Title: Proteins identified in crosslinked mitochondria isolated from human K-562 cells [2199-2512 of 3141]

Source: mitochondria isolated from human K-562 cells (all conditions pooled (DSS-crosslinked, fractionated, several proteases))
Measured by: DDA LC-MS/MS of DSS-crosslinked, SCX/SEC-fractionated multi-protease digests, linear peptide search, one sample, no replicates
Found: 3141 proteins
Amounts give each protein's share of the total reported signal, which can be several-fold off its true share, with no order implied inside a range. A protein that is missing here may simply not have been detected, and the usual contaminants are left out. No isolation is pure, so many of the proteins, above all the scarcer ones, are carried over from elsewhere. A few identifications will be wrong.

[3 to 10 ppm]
ABCA3 Phospholipid-transporting ATPase ABCA3
ABCF1 ATP-binding cassette sub-family F member 1
ABL1 Tyrosine-protein kinase ABL1
ACAT2 Acetyl-CoA acetyltransferase, cytosolic
ACBD5 Acyl-CoA-binding domain-containing protein 5
ACTR1A Alpha-centractin
ADAM15 Disintegrin and metalloproteinase domain-containing protein 15
ADGRE2 Adhesion G protein-coupled receptor E2
ADSL Adenylosuccinate lyase
AHCY Adenosylhomocysteinase
AIP AH receptor-interacting protein
AKR1B1/AKR1C3/AKR1C1/… Aldo-keto reductase family 1 member B1
ALG12 Dol-P-Man:Man(7)GlcNAc(2)-PP-Dol alpha-1,6-mannosyltransferase
ANP32A Acidic leucine-rich nuclear phosphoprotein 32 family member A
ANTXR2 Anthrax toxin receptor 2
ANXA5 Annexin A5
AP1M1 AP-1 complex subunit mu-1
AP3D1 AP-3 complex subunit delta-1
APEX1 DNA repair nuclease/redox regulator APEX1
APOL1 Apolipoprotein L1
ARCN1 Coatomer subunit delta
ARF3/ARF1/ARF5 ADP-ribosylation factor 3
ARFGAP2 ADP-ribosylation factor GTPase-activating protein 2
ARHGDIB Rho GDP-dissociation inhibitor 2
ARPC2 Actin-related protein 2/3 complex subunit 2
ARPC4 Actin-related protein 2/3 complex subunit 4
ARPC5L Actin-related protein 2/3 complex subunit 5-like protein
ATP7B Copper-transporting ATPase 2
ATPSCKMT ATP synthase subunit C lysine N-methyltransferase
ATXN2L Ataxin-2-like protein
B3GNT2 N-acetyllactosaminide beta-1,3-N-acetylglucosaminyltransferase 2
B4GALT7 Beta-1,4-galactosyltransferase 7
BBS9 Protein PTHB1
BCAM Basal cell adhesion molecule
BCL2L1 Bcl-2-like protein 1
BET1L BET1-like protein
BLOC1S2 Biogenesis of lysosome-related organelles complex 1 subunit 2
CAB39/CAB39L Calcium-binding protein 39
CADM4 Cell adhesion molecule 4
CAMLG Guided entry of tail-anchored proteins factor CAMLG
CAND1 Cullin-associated NEDD8-dissociated protein 1
CBS Cystathionine beta-synthase
CBX3 Chromobox protein homolog 3
CCDC77 Coiled-coil domain-containing protein 77
CCPG1 Cell cycle progression protein 1
CD9 CD9 antigen
CDCA3 Cell division cycle-associated protein 3
CDK6 Cyclin-dependent kinase 6
CEP135 Centrosomal protein of 135 kDa
CHCHD5 Coiled-coil-helix-coiled-coil-helix domain-containing protein 5
CHD1L Chromodomain-helicase-DNA-binding protein 1-like
CHMP2A Charged multivesicular body protein 2a
CHMP4B Charged multivesicular body protein 4b
CHPF2 Chondroitin sulfate glucuronyltransferase
CHST12 Carbohydrate sulfotransferase 12
CIAO2B Cytosolic iron-sulfur assembly component 2B
CKAP5 Cytoskeleton-associated protein 5
CLCN3 H(+)/Cl(-) exchange transporter 3
CLINT1 Clathrin interactor 1
CLN6 Ceroid-lipofuscinosis neuronal protein 6
CLTB Clathrin light chain B
CMC1 COX assembly mitochondrial protein homolog
CMTM4 CKLF-like MARVEL transmembrane domain-containing protein 4
CNNM2 Metal transporter CNNM2
CNTRL Centriolin
CNTROB Centrobin
COPE Coatomer subunit epsilon
COPG2 Coatomer subunit gamma-2
COX15 Heme A synthase COX15
CPA4 Carboxypeptidase A4
CPNE1 Copine-1
CPNE8 Copine-8
CSNK2A2 Casein kinase II subunit alpha'
CTPS2 CTP synthase 2
CTSL Procathepsin L
CYFIP2 Cytoplasmic FMR1-interacting protein 2
DAAM1 Disheveled-associated activator of morphogenesis 1
DAB2 Disabled homolog 2
DCBLD1 Discoidin, CUB and LCCL domain-containing protein 1
DCTN2 Dynactin subunit 2
DDR1 Epithelial discoidin domain-containing receptor 1
DDX19A/DDX19B ATP-dependent RNA helicase DDX19A
DDX19B/DDX19A ATP-dependent RNA helicase DDX19B
DDX55 ATP-dependent RNA helicase DDX55
DERL2 Derlin-2
DHRS7 Dehydrogenase/reductase SDR family member 7
DNAJC15 DnaJ homolog subfamily C member 15
DNAJC16 DnaJ homolog subfamily C member 16
DNAJC25 DnaJ homolog subfamily C member 25
DNAJC9 DnaJ homolog subfamily C member 9
DNM1L Dynamin-1-like protein
DOCK6 Dedicator of cytokinesis protein 6
DOCK7 Dedicator of cytokinesis protein 7
DST Dystonin
EDC3 Enhancer of mRNA-decapping protein 3
EIF2S1 Eukaryotic translation initiation factor 2 subunit 1
EIF3J Eukaryotic translation initiation factor 3 subunit J
EIF3L Eukaryotic translation initiation factor 3 subunit L
ELAVL1 ELAV-like protein 1
EMC6 ER membrane protein complex subunit 6
EPB41L1 Band 4.1-like protein 1
EPHB6 Ephrin type-B receptor 6
ERH Enhancer of rudimentary homolog
ERMAP Erythroid membrane-associated protein
EXD2 Exonuclease 3'-5' domain-containing protein 2
EXOC4 Exocyst complex component 4
FAM185A Protein FAM185A
FCRLB Fc receptor-like B
FGFR1OP2 FGFR1 oncogene partner 2
FIBP Acidic fibroblast growth factor intracellular-binding protein
FKBP4 Peptidyl-prolyl cis-trans isomerase FKBP4
FKRP Ribitol 5-phosphate transferase FKRP
FRRS1 Ferric-chelate reductase 1
FUS RNA-binding protein FUS
FXR1/FXR2 RNA-binding protein FXR1
GDAP1 Ganglioside-induced differentiation-associated protein 1
GDE1 Glycerophosphodiester phosphodiesterase 1
GEMIN5 Gem-associated protein 5
GFER FAD-linked sulfhydryl oxidase ALR
GGT3P/GGT1 Putative glutathione hydrolase 3 proenzyme
GIPC1 PDZ domain-containing protein GIPC1
GLO1 Lactoylglutathione lyase
GLUL Glutamine synthetase
GNG10/DNAJC25 Guanine nucleotide-binding protein G(I)/G(S)/G(O) subunit gamma-10
GRAMD1A Protein Aster-A
GRN Progranulin
HBS1L HBS1-like protein
HECW1 E3 ubiquitin-protein ligase HECW1
HERPUD1 Homocysteine-responsive endoplasmic reticulum-resident ubiquitin-like domain member 1 protein
HLA-A HLA class I histocompatibility antigen, A alpha chain
HM13 Signal peptide peptidase
HNRNPA0 Heterogeneous nuclear ribonucleoprotein A0
IARS1 Isoleucine--tRNA ligase, cytoplasmic
ICAM4 Intercellular adhesion molecule 4
IGSF3 Immunoglobulin superfamily member 3
IGSF8 Immunoglobulin superfamily member 8
ILK Scaffold protein ILK
INPPL1 Phosphatidylinositol 3,4,5-trisphosphate 5-phosphatase 2
IST1 IST1 homolog
ITCH E3 ubiquitin-protein ligase Itchy homolog
ITGAV Integrin alpha-V
ITM2A Integral membrane protein 2A
JAG2 Protein jagged-2
JPT1 Jupiter microtubule associated homolog 1
KIAA0319L Dyslexia-associated protein KIAA0319-like protein
KIF5B Kinesin-1 heavy chain
LAMB2 Laminin subunit beta-2
LDLR Low-density lipoprotein receptor
LMNB2 Lamin-B2
LNPEP Leucyl-cystinyl aminopeptidase
LRFN1 Leucine-rich repeat and fibronectin type III domain-containing protein 1
LTBP1 Latent-transforming growth factor beta-binding protein 1
LYPLA2 Acyl-protein thioesterase 2
MALSU1 Mitochondrial assembly of ribosomal large subunit protein 1
MAT2A S-adenosylmethionine synthase isoform type-2
MCL1 Induced myeloid leukemia cell differentiation protein Mcl-1
MCM3 DNA replication licensing factor MCM3
MCTS1 Malignant T-cell-amplified sequence 1
MGAT1 Alpha-1,3-mannosyl-glycoprotein 2-beta-N-acetylglucosaminyltransferase
MIF Macrophage migration inhibitory factor
MNS1 Meiosis-specific nuclear structural protein 1
MPP2 MAGUK p55 subfamily member 2
MPRIP Myosin phosphatase Rho-interacting protein
MRI1 Methylthioribose-1-phosphate isomerase
MRM2 rRNA methyltransferase 2, mitochondrial
MRTO4 mRNA turnover protein 4 homolog
MSRB2 Methionine-R-sulfoxide reductase B2, mitochondrial
MTERF4 Transcription termination factor 4, mitochondrial
MVB12A Multivesicular body subunit 12A
MYL12A/MYL12B/MYL9 Myosin regulatory light chain 12A
NAA50 N-alpha-acetyltransferase 50
NAGA Alpha-N-acetylgalactosaminidase
NCKAP1 Nck-associated protein 1
NEDD8 Ubiquitin-like protein NEDD8
NPTXR Neuronal pentraxin receptor
NT5C 5'(3')-deoxyribonucleotidase, cytosolic type
NTRK1 High affinity nerve growth factor receptor
NUDC Nuclear migration protein nudC
NUDT6 Nucleoside diphosphate-linked moiety X motif 6
NUFIP2 FMR1-interacting protein NUFIP2
NUP88 Nuclear pore complex protein Nup88
OGDHL 2-oxoglutarate dehydrogenase-like, mitochondrial
PAFAH1B3 Platelet-activating factor acetylhydrolase IB subunit alpha1
PALM Paralemmin-1
PARD3 Partitioning defective 3 homolog
PCBD2 Pterin-4-alpha-carbinolamine dehydratase 2
PCYT1A Choline-phosphate cytidylyltransferase A
PDAP1 28 kDa heat- and acid-stable phosphoprotein
PDCD6 Programmed cell death protein 6
PELP1 Proline-, glutamic acid- and leucine-rich protein 1
PEX10 Peroxisome biogenesis factor 10
PEX12 Peroxisome assembly protein 12
PFDN2 Prefoldin subunit 2
PFDN6 Prefoldin subunit 6
PHACTR4 Phosphatase and actin regulator 4
PIGA Phosphatidylinositol N-acetylglucosaminyltransferase subunit A
PIN1 Peptidyl-prolyl cis-trans isomerase NIMA-interacting 1
PKP4 Plakophilin-4
PLEKHG4B Pleckstrin homology domain-containing family G member 4B
PLIN3 Perilipin-3
PLPBP Pyridoxal phosphate homeostasis protein
PMAIP1 Phorbol-12-myristate-13-acetate-induced protein 1
POLR1B DNA-directed RNA polymerase I subunit RPA2
POLR1C DNA-directed RNA polymerases I and III subunit RPAC1
POMGNT1 Protein O-linked-mannose beta-1,2-N-acetylglucosaminyltransferase 1
PPIL1 Peptidyl-prolyl cis-trans isomerase-like 1
PPM1H Protein phosphatase 1H
PPP1R12A Protein phosphatase 1 regulatory subunit 12A
PPP1R15B Protein phosphatase 1 regulatory subunit 15B
PPP2R1B Serine/threonine-protein phosphatase 2A 65 kDa regulatory subunit A beta isoform
PRKAA1 5'-AMP-activated protein kinase catalytic subunit alpha-1
PRMT5 Protein arginine N-methyltransferase 5
PROSER2 Proline and serine-rich protein 2
PRPF19 Pre-mRNA-processing factor 19
PRRC2A Protein PRRC2A
PSMA6 Proteasome subunit alpha type-6
PSMD5 26S proteasome non-ATPase regulatory subunit 5
PSMF1 Proteasome inhibitor PI31 subunit
PTPRG Receptor-type tyrosine-protein phosphatase gamma
PVR Poliovirus receptor
RAB23 Ras-related protein Rab-23
RAB3GAP2 Rab3 GTPase-activating protein non-catalytic subunit
RACK1 Small ribosomal subunit protein RACK1
RANGAP1 Ran GTPase-activating protein 1
RBBP4 Histone-binding protein RBBP4
RCC1 Regulator of chromosome condensation
RELL1 RELT-like protein 1
RMDN2 Regulator of microtubule dynamics protein 2
RO60 RNA-binding protein RO60
RPS21 Small ribosomal subunit protein eS21
RPS23 Small ribosomal subunit protein uS12
RTRAF RNA transcription, translation and transport factor protein
SARAF Store-operated calcium entry-associated regulatory factor
SBDS Ribosome maturation protein SBDS
SCAP Sterol regulatory element-binding protein cleavage-activating protein
SDHAF1 Succinate dehydrogenase assembly factor 1, mitochondrial
SEC11C Signal peptidase complex catalytic subunit SEC11C
SEC16A Protein transport protein Sec16A
SEH1L Nucleoporin SEH1
SELENOK Selenoprotein K
SELENOO Protein adenylyltransferase SelO, mitochondrial
SEMA4B Semaphorin-4B
SERBP1 SERPINE1 mRNA-binding protein 1
SERPINB6 Serpin B6
SERPINB8 Serpin B8
SIAE Sialate O-acetylesterase
SIPA1 Signal-induced proliferation-associated protein 1
SLC15A4 Solute carrier family 15 member 4
SLC25A14/SLC25A30 Brain mitochondrial carrier protein 1
SLC25A23 Mitochondrial adenyl nucleotide antiporter SLC25A23
SLC25A39 Mitochondrial glutathione transporter SLC25A39
SLC25A42 Mitochondrial coenzyme A transporter SLC25A42
SLC29A1 Equilibrative nucleoside transporter 1
SLC36A1 Proton-coupled amino acid transporter 1
SLC39A10 Zinc transporter ZIP10
SLC39A11 Zinc transporter ZIP11
SMIM20 Small integral membrane protein 20
SNX19 Sorting nexin-19
SPATA20 Spermatogenesis-associated protein 20
SPG21 Maspardin
SRP72 Signal recognition particle subunit SRP72
SRSF2 Serine/arginine-rich splicing factor 2
STARD3NL STARD3 N-terminal-like protein
STK11 Serine/threonine-protein kinase STK11
STK4/STK25/STK26/… Serine/threonine-protein kinase 4
STX2 Syntaxin-2
TAF1C TATA box-binding protein-associated factor RNA polymerase I subunit C
TALDO1 Transaldolase
TAPT1 Transmembrane anterior posterior transformation protein 1 homolog
TATDN3 Deoxyribonuclease TATDN3
TBC1D10A TBC1 domain family member 10A
TCIRG1 V-type proton ATPase 116 kDa subunit a 3
TESC Calcineurin B homologous protein 3
TJP2 Tight junction protein 2
TMCC1 Transmembrane and coiled-coil domains protein 1
TMEM106B Transmembrane protein 106B
TMEM131 Transmembrane protein 131
TMEM237 Transmembrane protein 237
TMEM51 Transmembrane protein 51
TOP1 DNA topoisomerase 1
TPM4 Tropomyosin alpha-4 chain
TPT1 Translationally-controlled tumor protein
TRIAP1 TP53-regulated inhibitor of apoptosis 1
TRIM28 Transcription intermediary factor 1-beta
TRIP6 Thyroid receptor-interacting protein 6
TRMT1 tRNA (guanine(26)-N(2))-dimethyltransferase
TRPM7 Transient receptor potential cation channel subfamily M member 7
TSNAX Translin-associated protein X
TTN Titin
TUBB6 Tubulin beta-6 chain
TXNDC11 Thioredoxin domain-containing protein 11
TXNRD1 Thioredoxin reductase 1, cytoplasmic
TYK2 Non-receptor tyrosine-protein kinase TYK2
TYW1/TYW1B S-adenosyl-L-methionine-dependent tRNA 4-demethylwyosine synthase TYW1
UBP1 Upstream-binding protein 1
UBTF Nucleolar transcription factor 1
UBXN4 UBX domain-containing protein 4
UBXN6 UBX domain-containing protein 6
UCHL5 Ubiquitin carboxyl-terminal hydrolase isozyme L5
UFL1 E3 UFM1-protein ligase 1
UQCC6 Ubiquinol-cytochrome c reductase complex assembly factor 6
UROD Uroporphyrinogen decarboxylase
USP19 Ubiquitin carboxyl-terminal hydrolase 19
USP20 Ubiquitin carboxyl-terminal hydrolase 20
VARS1 Valine--tRNA ligase
VGF Neurosecretory protein VGF
VPS13C Intermembrane lipid transfer protein VPS13C
VPS28 Vacuolar protein sorting-associated protein 28 homolog
VPS35 Vacuolar protein sorting-associated protein 35
VPS45 Vacuolar protein sorting-associated protein 45
WASF2 Actin-binding protein WASF2
XPO1 Exportin-1
YDJC Carbohydrate deacetylase
ZNF789 Zinc finger protein 789